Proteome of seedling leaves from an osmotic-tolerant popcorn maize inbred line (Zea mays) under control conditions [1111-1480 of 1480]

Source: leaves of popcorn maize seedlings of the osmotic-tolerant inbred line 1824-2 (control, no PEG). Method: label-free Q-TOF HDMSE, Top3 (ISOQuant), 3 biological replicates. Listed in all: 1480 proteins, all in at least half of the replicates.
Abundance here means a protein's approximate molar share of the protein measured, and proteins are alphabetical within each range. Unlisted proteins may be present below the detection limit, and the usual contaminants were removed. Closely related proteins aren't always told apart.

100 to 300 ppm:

| symbol | description |
| --- | --- |
| A0A804LYW0 | RRM domain-containing protein |
| A0A804M3C3 | RTR1-type domain-containing protein |
| A0A804M720 | Mevalonate kinase |
| A0A804N8I0 | 40S ribosomal protein S7 |
| A0A804PQK5 | 26S proteasome non-ATPase regulatory subunit 14 |
| A0A804PTF8 | Ubiquitin-like protease family profile domain-containing protein |
| A0A804QI47 | 4-alpha-glucanotransferase |
| A0A804QPP2 | Heat shock 70 kDa protein 14 |
| A0A804QR12 | ER membrane protein complex subunit 1 |
| A0A804R940 | Protein-serine/threonine kinase |
| A0A804UN22 | 60S ribosomal protein L12 |
| ACHE | GDSL esterase/lipase ACHE |
| CHIA | Endochitinase A |
| EFTS | Elongation factor Ts, mitochondrial |
| EIF6 | Eukaryotic translation initiation factor 6 |
| GATB | Glutamyl-tRNA(Gln) amidotransferase subunit B_ chloroplastic/mitochondrial |
| LOC100037812 | Aldose reductase |
| LOC100037824 | Insect resistance3 |
| LOC100101531 | Glucose-1-phosphate adenylyltransferase |
| LOC100191155 | Uncharacterized protein |
| LOC100191322 | Electron transfer flavoprotein subunit alpha |
| LOC100191631 | Beta-galactosidase |
| LOC100191657 | Isocitrate dehydrogenase |
| LOC100191663 | RRM domain-containing protein |
| LOC100191942 | Malic enzyme |
| LOC100191977 | Argininosuccinate lyase |
| LOC100192026 | Heparanase-like protein 1 |
| LOC100192064 | phosphoribosylformylglycinamidine synthase |
| LOC100192351 | Asparagine synthetase [glutamine-hydrolyzing] |
| LOC100192522 | Chitinase 1 |
| LOC100192603 | Peroxidase |
| LOC100192768 | Soluble epoxide hydrolase |
| LOC100192900 | Dihydrolipoamide acetyltransferase component of pyruvate dehydrogenase complex |
| LOC100193437 | Importin subunit alpha |
| LOC100193491 | Malate dehydrogenase |
| LOC100193503 | RNA helicase |
| LOC100194034 | Peroxidase |
| LOC100194235 | ubiquitinyl hydrolase 1 |
| LOC100194385 | Xylose isomerase |
| LOC100216841 | Ribosomal protein L19 |
| LOC100216869 | 40S ribosomal protein S15 |
| LOC100216899 | 50S ribosomal protein L31 |
| LOC100217145 | peptidylprolyl isomerase |
| LOC100217168 | GrpE protein homolog |
| LOC100272249 | AP-4 complex subunit mu-1 |
| LOC100272258 | Alpha/beta hydrolase fold-3 domain-containing protein |
| LOC100272422 | Cleavage and polyadenylation specificity factor (CPSF) A subunit protein |
| LOC100272560 | HXXXD-type acyl-transferase family protein |
| LOC100272828 | Nucleic acid-binding OB-fold-like protein |
| LOC100272900 | Malate dehydrogenase |
| LOC100272907 | Alpha/beta hydrolase fold-3 domain-containing protein |
| LOC100273027 | DNA/RNA-binding protein Alba-like domain-containing protein |
| LOC100273031 | NADP-dependent oxidoreductase domain-containing protein |
| LOC100273202 | Carboxypeptidase |
| LOC100273246 | V-type proton ATPase subunit C |
| LOC100273441 | arginine--tRNA ligase |
| LOC100273450 | RRM domain-containing protein |
| LOC100273481 | Alpha/beta hydrolase fold-3 domain-containing protein |
| LOC100273610 | Eukaryotic translation initiation factor 3 subunit D |
| LOC100273774 | isoleucine--tRNA ligase |
| LOC100273781 | UDP-glucuronate decarboxylase |
| LOC100273823 | Anion-transporting ATPase-like domain-containing protein |
| LOC100273990 | Pyruvate kinase |
| LOC100274056 | OBG-type G domain-containing protein |
| LOC100274196 | Bowman-Birk serine protease inhibitors family domain-containing protein |
| LOC100274420 | Seed gene 3 |
| LOC100274607 | Beta-galactosidase |
| LOC100275493 | carbonic anhydrase |
| LOC100276531 | Aminotransferase class I/classII domain-containing protein |
| LOC100279728 | Eukaryotic translation initiation factor 2 subunit alpha |
| LOC100279855 | HP domain-containing protein |
| LOC100279899 | Heat shock 70 kDa protein 17 |
| LOC100280071 | Beta-glucosidase |
| LOC100280317 | Chaperone protein dnaJ 3 |
| LOC100280344 | Agmatine deiminase |
| LOC100280377 | LysM domain-containing GPI-anchored protein 2 |
| LOC100280575 | Protein mago nashi |
| LOC100280679 | Nicalin |
| LOC100280970 | Alpha-galactosidase |
| LOC100281008 | Uncharacterized protein |
| LOC100281695 | 3-hydroxyacyl-CoA dehydrogenase |
| LOC100281971 | 60S ribosomal protein L7-1 |
| LOC100282167 | rRNA 2'-O-methyltransferase fibrillarin |
| LOC100282189 | Thioredoxin-like protein CDSP32 chloroplastic |
| LOC100282283 | Acetyl-CoA acetyltransferase cytosolic 2 |
| LOC100282288 | Nuclear transport factor 2 (NTF2) family protein with RNA binding (RRM-RBD-RNP motifs) domain |
| LOC100282376 | glucose-6-phosphate 1-epimerase |
| LOC100282383 | K Homology domain-containing protein |
| LOC100282384 | NADH dehydrogenase [ubiquinone] flavoprotein 1_ mitochondrial |
| LOC100282555 | ER6 protein |
| LOC100282762 | Ubiquitin receptor RAD23 |
| LOC100283364 | 60S ribosomal protein L22-2 |
| LOC100283390 | Grx_S17-glutaredoxin subgroup II |
| LOC100283424 | Putative carboxylesterase 2 |
| LOC100283613 | SEC13-related protein |
| LOC100283617 | Peripheral subunit-binding (PSBD) domain-containing protein |
| LOC100283627 | DREPP2 protein |
| LOC100283635 | Strictosidine synthase |
| LOC100283890 | Glycylpeptide N-tetradecanoyltransferase |
| LOC100284092 | Actin-7 |
| LOC100284127 | SCP2 domain-containing protein |
| LOC100284303 | Leucine-rich repeat-containing N-terminal plant-type domain-containing protein |
| LOC100284317 | Glucose-6-phosphate 1-dehydrogenase |
| LOC100284489 | uracil phosphoribosyltransferase |
| LOC100285088 | UDP-glucose 4,6-dehydratase |
| LOC100285485 | Chalcone-flavonone isomerase family protein |
| LOC100285733 | peptide-methionine (S)-S-oxide reductase |
| LOC100286188 | Temperature-induced lipocalin-1 |
| LOC100286246 | Stress-inducible membrane pore protein |
| LOC100286359 | dTDP-4-dehydrorhamnose reductase |
| LOC100304373 | 4-coumarate--CoA ligase |
| LOC100382145 | Armadillo-like repeats domain-containing protein |
| LOC100382178 | RRM domain-containing protein |
| LOC100383320 | glutamate--tRNA ligase |
| LOC100383563 | glycerophosphodiester phosphodiesterase |
| LOC100383827 | ubiquitinyl hydrolase 1 |
| LOC100383873 | Cullin-associated NEDD8-dissociated protein 1 |
| LOC100384028 | Sucrose-phosphate synthase |
| LOC100384187 | AP-2 complex subunit alpha |
| LOC100501392 | Inosine-5'-monophosphate dehydrogenase |
| LOC100501537 | Imidazole glycerol phosphate synthase hisHF |
| LOC100502201 | 60S ribosomal protein L30-2 |
| LOC101027138 | Tetratricopeptide repeat (TPR)-like superfamily protein |
| LOC101060998 | phosphomevalonate kinase |
| LOC103625729 | DPP6 N-terminal domain-like protein |
| LOC103625778 | DNA topoisomerase (ATP-hydrolyzing) |
| LOC103625882 | beta-glucosidase |
| LOC103629136 | Histidine kinase/HSP90-like ATPase domain-containing protein |
| LOC103633515 | Protein transport protein SEC31 homolog B |
| LOC103635604 | Uncharacterized protein |
| LOC103637109 | 5-oxoprolinase |
| LOC103639131 | Nucleolar protein 56 |
| LOC103641586 | 60S ribosomal protein L12-3 |
| LOC103642217 | Uncharacterized protein |
| LOC103645585 | TOG domain-containing protein |
| LOC103651489 | phosphoglucomutase (alpha-D-glucose-1_6-bisphosphate-dependent) |
| LOC118473387 | K Homology domain-containing protein |
| LOC541703 | beta-glucosidase |
| LOC541818 | Prohibitin |
| LOC541829 | glutathione transferase |
| LOC541834 | Glutathione S-transferase |
| LOC541901 | isopentenyl-diphosphate Delta-isomerase |
| LOC542012 | Translocase of chloroplast |
| LOC542172 | GTP-binding protein SAR1A |
| LOC542400 | Glutamine synthetase |
| LOC542531 | Ras-related protein RIC1 |
| LOC542710 | glutamate synthase (ferredoxin) |
| LOC542747 | Eukaryotic translation initiation factor 3 subunit A |
| LOC606418 | Thioredoxin domain-containing protein |
| LOC778431 | Glutamate-5-semialdehyde dehydrogenase |
| mbd115 | MBD domain-containing protein |
| OBAP1A | Oil body-associated protein 1A |
| P09004 | ATP synthase protein MI25 |
| PHB1 | Prohibitin |
| RAF1 | Rubisco accumulation factor 1, chloroplastic |
| rpp2a-2 | 60S acidic ribosomal protein P2A |
| WHY1 | Single-stranded DNA-binding protein WHY1, chloroplastic |
| ZEAMMB73_Zm00001d001939 | Cell division protein FtsZ homolog 1 chloroplastic |
| ZEAMMB73_Zm00001d002585 | proline--tRNA ligase |
| ZEAMMB73_Zm00001d002853 | Putative beta-D-xylosidase 6 |
| ZEAMMB73_Zm00001d003081 | Glutaredoxin homolog1 |
| ZEAMMB73_Zm00001d003846 | Mitochondrial import inner membrane translocase subunit Tim17/Tim22/Tim23 family protein |
| ZEAMMB73_Zm00001d005998 | Caffeoyl-CoA O-methyltransferase 1 |
| ZEAMMB73_Zm00001d007757 | RNA helicase |
| ZEAMMB73_Zm00001d011081 | Cytochrome b5 |
| ZEAMMB73_Zm00001d011526 | Ribokinase |
| ZEAMMB73_Zm00001d012027 | Dynamin-related protein 3A |
| ZEAMMB73_Zm00001d013076 | 60S ribosomal protein L4-1 |
| ZEAMMB73_Zm00001d022457 | Peroxidase |
| ZEAMMB73_Zm00001d023243 | 2-isopropylmalate synthase |
| ZEAMMB73_Zm00001d030346 | Hsp20/alpha crystallin family protein |
| ZEAMMB73_Zm00001d031657 | Purple acid phosphatase |
| ZEAMMB73_Zm00001d037576 | H(+)-exporting diphosphatase |
| ZEAMMB73_Zm00001d040429 | Argonaute105 |
| ZEAMMB73_Zm00001d043579 | GDSL esterase/lipase |
| ZEAMMB73_Zm00001d044271 | Protein ROOT HAIR DEFECTIVE 3 homolog |
| ZEAMMB73_Zm00001d044648 | non-reducing end alpha-L-arabinofuranosidase |
| ZEAMMB73_Zm00001d045450 | 3-phosphoshikimate 1-carboxyvinyltransferase |
| ZEAMMB73_Zm00001d050106 | Ferredoxin-related |
| ZEAMMB73_Zm00001d050610 | Nuclear transport factor 2 (NTF2) family protein with RNA binding (RRM-RBD-RNP motifs) domain |
| ZEAMMB73_Zm00001d053776 | Aldehyde dehydrogenase |

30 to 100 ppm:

| gene | name |
| --- | --- |
| A0A804LD11 | Ubiquitin-like domain-containing protein |
| A0A804LEP3 | Proteasome subunit alpha type |
| A0A804LG22 | ATP synthase subunit gamma |
| A0A804MD14 | Actin-interacting protein 1-2 |
| A0A804MFN3 | Nucleoside diphosphate kinase |
| A0A804ML65 | prolyl aminopeptidase |
| A0A804N3V0 | Tubulin/FtsZ 2-layer sandwich domain-containing protein |
| A0A804N6L9 | Alpha-galactosidase |
| A0A804NUH1 | Acireductone dioxygenase |
| A0A804NWX6 | Short-chain type dehydrogenase/reductase |
| A0A804Q7J3 | Uncharacterized protein |
| A0A804QWK4 | Glutaredoxin domain-containing protein |
| A0A804R324 | 4-coumarate--CoA ligase |
| A0A804UFE3 | Importin subunit alpha |
| AKHSDH1 | Bifunctional aspartokinase/homoserine dehydrogenase 1, chloroplastic |
| GLN6 | Glutamine synthetase root isozyme 1 |
| GST1 | Glutathione S-transferase 1 |
| IPP_1 | inorganic diphosphatase |
| IRL | Isoflavone reductase homolog IRL |
| LOC100191153 | Peroxidase |
| LOC100191560 | ATP-dependent zinc metalloprotease FTSH 6 chloroplastic |
| LOC100191592 | chitinase |
| LOC100191672 | Stearoyl-acyl-carrier-protein desaturase1 |
| LOC100191748 | GDSL esterase/lipase |
| LOC100191877 | N-acetyl-gamma-glutamyl-phosphate reductase |
| LOC100191932 | Alanine racemase N-terminal domain-containing protein |
| LOC100192743 | Large ribosomal subunit protein uL5 C-terminal domain-containing protein |
| LOC100192838 | PsbP C-terminal domain-containing protein |
| LOC100193297 | Macro domain-containing protein |
| LOC100193398 | Superoxide dismutase |
| LOC100193565 | Vesicle-fusing ATPase |
| LOC100193705 | alanine transaminase |
| LOC100193869 | Eukaryotic translation initiation factor 2 subunit alpha |
| LOC100193916 | Eukaryotic translation initiation factor 2 subunit beta |
| LOC100194053 | Thylakoid lumenal protein TL20.3 chloroplastic |
| LOC100216891 | DNA replication licensing factor MCM5 |
| LOC100272373 | Serine carboxypeptidase-like 45 |
| LOC100272455 | EF-hand domain-containing protein |
| LOC100272696 | GrpE protein homolog |
| LOC100272711 | rRNA N-glycosylase |
| LOC100272744 | ribose-phosphate diphosphokinase |
| LOC100272765 | Serine/threonine-protein phosphatase |
| LOC100272870 | Acidic endochitinase |
| LOC100272974 | Plant heme peroxidase family profile domain-containing protein |
| LOC100272998 | Methyltransferase type 11 domain-containing protein |
| LOC100273120 | Oxygen evolving enhancer protein 3 containing protein |
| LOC100273137 | Protein MEMO1 |
| LOC100273579 | Phenylalanine ammonia-lyase |
| LOC100273619 | K Homology domain-containing protein |
| LOC100273786 | Aminopeptidase P1 |
| LOC100273952 | Peptidase C1A papain C-terminal domain-containing protein |
| LOC100273971 | RanBD1 domain-containing protein |
| LOC100274042 | Pectin acetylesterase |
| LOC100274222 | Ubiquitin receptor RAD23 |
| LOC100274305 | Photosynthetic NDH subunit of subcomplex B 5 chloroplastic |
| LOC100274316 | IAA-amino acid hydrolase ILR1-like 4 |
| LOC100274427 | Peroxidase |
| LOC100274502 | Serine-threonine kinase receptor-associated protein |
| LOC100274532 | Lecithin-cholesterol acyltransferase-like 1 |
| LOC100277120 | Ribose-phosphate pyrophosphokinase 3_ chloroplastic |
| LOC100278239 | Nuclear protein |
| LOC100279222 | PABS domain-containing protein |
| LOC100280064 | Glutamyl-tRNA(Gln) amidotransferase subunit A_ chloroplastic/mitochondrial |
| LOC100280179 | PsbP domain-containing protein 1 chloroplastic |
| LOC100280189 | 2-isopropylmalate synthase |
| LOC100280293 | Heterogeneous nuclear ribonucleoprotein 1 |
| LOC100280306 | ornithine carbamoyltransferase |
| LOC100280362 | Alpha/beta-Hydrolases superfamily protein |
| LOC100280459 | Uncharacterized protein |
| LOC100280665 | Methylcrotonoyl-CoA carboxylase subunit alpha |
| LOC100280838 | NADH dehydrogenase [ubiquinone] 1 alpha subcomplex subunit 5_ mitochondrial |
| LOC100281767 | Beta-amylase |
| LOC100281785 | Long-chain-fatty-acid--CoA ligase |
| LOC100282083 | tRNA-binding domain-containing protein |
| LOC100282096 | Translation initiation factor IF2/IF5 domain-containing protein |
| LOC100282632 | Homoserine dehydrogenase |
| LOC100282701 | Anther-specific proline-rich protein APG |
| LOC100282745 | Protein SGT1 homolog |
| LOC100283115 | Peptidyl-prolyl cis-trans isomerase |
| LOC100283135 | L-ascorbate peroxidase |
| LOC100283280 | phosphopyruvate hydratase |
| LOC100283400 | Developmentally-regulated GTP-binding protein 1 |
| LOC100283534 | K Homology domain-containing protein |
| LOC100283595 | NADP-dependent oxidoreductase domain-containing protein |
| LOC100283684 | Uncharacterized protein |
| LOC100283737 | Nucleic acid-binding OB-fold-like protein |
| LOC100283742 | FAD/NAD(P)-binding domain-containing protein |
| LOC100284109 | Ribosome-recycling factor_ chloroplastic |
| LOC100284832 | Guanosine nucleotide diphosphate dissociation inhibitor |
| LOC100285089 | Ubiquitin-like domain-containing protein |
| LOC100285102 | STI1 domain-containing protein |
| LOC100285313 | Glycine-rich RNA-binding protein 7 |
| LOC100285420 | Polyadenylate-binding protein |
| LOC100285568 | 4-coumarate--CoA ligase |
| LOC100285601 | NAD(P)H dehydrogenase (quinone) |
| LOC100285725 | ABA-responsive protein |
| LOC100285884 | Ubiquitin-like protein |
| LOC100285944 | glutamine--tRNA ligase |
| LOC100286087 | Isoamyl acetate-hydrolyzing esterase |
| LOC100286091 | Caffeoyl-CoA O-methyltransferase 1 |
| LOC100304363 | Zinc finger (C3HC4-type RING finger) family protein |
| LOC100381602 | Nucleoside diphosphate kinase |
| LOC100381801 | Acetolactate synthase small subunit 1 chloroplastic |
| LOC100382057 | Ubiquitin-conjugating enzyme E2 variant 1C |
| LOC100382182 | Pyrophosphate--fructose 6-phosphate 1-phosphotransferase subunit beta |
| LOC100382295 | UTP--glucose-1-phosphate uridylyltransferase |
| LOC100382491 | Carbonic anhydrase |
| LOC100383653 | Clp R domain-containing protein |
| LOC100384763 | Carbohydrate-binding-like fold |
| LOC100501077 | DNA replication licensing factor MCM2 |
| LOC100502273 | Ras-related protein18A1 |
| LOC103625791 | S5 DRBM domain-containing protein |
| LOC103626952 | signal peptidase I |
| LOC103627237 | Poly [ADP-ribose] polymerase |
| LOC103630082 | Phospholipase D |
| LOC103631990 | Protein containing PDZ domain a K-box domain and a TPR region |
| LOC103634220 | 17.4 kDa class I heat shock protein |
| LOC103635254 | Peroxidase |
| LOC103636117 | Rubisco LSMT substrate-binding domain-containing protein |
| LOC103639292 | RNA-binding (RRM/RBD/RNP motifs) family protein |
| LOC103639475 | Cupin type-1 domain-containing protein |
| LOC103641822 | Polyadenylate-binding protein |
| LOC103643902 | Exportin-2 |
| LOC103644177 | Pyruvate kinase |
| LOC103646212 | Adenosine kinase |
| LOC103646611 | Xanthoxin dehydrogenase |
| LOC103646899 | Aconitate hydratase |
| LOC103651285 | AP-1 complex subunit mu-2 |
| LOC103654777 | NAD(P)-binding Rossmann-fold superfamily protein |
| LOC105667212 | Nascent polypeptide-associated complex subunit beta |
| LOC118473606 | Peptidase S9 prolyl oligopeptidase catalytic domain-containing protein |
| LOC541780 | Chaperone protein ClpB1 |
| LOC541832 | glutathione transferase |
| LOC541929 | Cupin type-1 domain-containing protein |
| LOC541989 | serine--tRNA ligase |
| LOC542117 | tryptophan synthase |
| LOC542146 | RNA helicase |
| LOC542553 | Ferritin |
| LOC542588 | Nucleosome assembly protein 1 |
| LOC542712 | Fe2OG dioxygenase domain-containing protein |
| lox5 | Lipoxygenase |
| mbd106 | Methyl binding domain 106 |
| OBAP2B | Oil body-associated protein 2B |
| PER66 | Peroxidase 66 |
| pho1 | Alpha-1_4 glucan phosphorylase |
| ROA1 | DNA replication licensing factor MCM3 homolog 1 |
| RPP2B | Large ribosomal subunit protein P2B |
| SODA.2 | Superoxide dismutase [Mn] 3.3, mitochondrial |
| TUBB2 | Tubulin beta-2 chain |
| ZEAMMB73_Zm00001d002781 | RNA recognition water-stress protein1 |
| ZEAMMB73_Zm00001d003879 | glycine--tRNA ligase |
| ZEAMMB73_Zm00001d014258 | alanine transaminase |
| ZEAMMB73_Zm00001d017830 | Pyrophosphate--fructose 6-phosphate 1-phosphotransferase subunit alpha 2 |
| ZEAMMB73_Zm00001d020306 | Strictosidine synthase 3 |
| ZEAMMB73_Zm00001d023682 | ABC transporter F family member 1 |
| ZEAMMB73_Zm00001d028425 | Chloride conductance regulatory protein ICln |
| ZEAMMB73_Zm00001d034858 | Inactive protein FRIGIDA |
| ZEAMMB73_Zm00001d034914 | Protein EXPORTIN 1A |
| ZEAMMB73_Zm00001d040163 | 1-deoxy-D-xylulose-5-phosphate reductoisomerase |
| ZEAMMB73_Zm00001d041656 | Jasmonate-induced protein |
| ZEAMMB73_Zm00001d043167 | PsbP domain-containing protein 6 chloroplastic |
| ZEAMMB73_Zm00001d047893 | phosphoenolpyruvate carboxykinase (ATP) |
| ZEAMMB73_Zm00001d048954 | GDP-mannose 3_5-epimerase 2 isoform 1 |
| ZEAMMB73_Zm00001d050567 | Acetolactate synthase |

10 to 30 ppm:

| gene | description |
| --- | --- |
| A0A804PAT4 | Malate dehydrogenase |
| LOC100193433 | Rubisco LSMT substrate-binding domain-containing protein |
| LOC100194161 | L-ascorbate peroxidase |
| LOC100272483 | DUF642 domain-containing protein |
| LOC100273126 | Diaminopimelate decarboxylase_ chloroplastic |
| LOC100274515 | fructose-bisphosphate aldolase |
| LOC100276695 | Osmotin-like protein OSM34 |
| LOC100282643 | Ferredoxin--NADP reductase_ chloroplastic |
| LOC100282951 | Membrane steroid-binding protein 1 |
| LOC100283551 | Developmentally-regulated G-protein 2 |
| LOC100283886 | Chloroplast small heat shock protein |
| LOC100304311 | Zn-dependent exopeptidase superfamily protein |
| LOC100381552 | Argonaute4a |
| LOC100382265 | Ribulose bisphosphate carboxylase/oxygenase activase_ chloroplastic |
| LOC100382372 | Isovaleryl-CoA dehydrogenase mitochondrial |
| LOC100383316 | Argonaute104 |
| LOC100502362 | Eukaryotic translation initiation factor 2 beta subunit |
| LOC100502498 | H/ACA ribonucleoprotein complex subunit 4 |
| LOC103631778 | Alanine--glyoxylate aminotransferase 2 homolog 1 mitochondrial |
| LOC103652717 | Uncharacterized protein |
| LOC107548102 | Peroxidase |
| LOC542464 | Peroxidase |
| LOC606444 | 4-hydroxyphenylpyruvate dioxygenase |
| ZEAMMB73_Zm00001d024966 | Multisynthetase complex auxiliary component p43 |

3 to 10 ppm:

| symbol | protein |
| --- | --- |
| ZEAMMB73_Zm00001d008725 | RNA helicase |